# Danio rerio Collagen alpha-6(VI) chain isoform X1 (LOC100535278)

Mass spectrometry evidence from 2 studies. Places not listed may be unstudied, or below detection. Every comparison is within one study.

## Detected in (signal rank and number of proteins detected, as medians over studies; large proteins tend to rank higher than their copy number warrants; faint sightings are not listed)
* gastrointestinal tract; no. 24 of 1700 (1 study)
* liver; no. 66 of 700 (1 study)
* testis; no. 490 of 1100 (1 study)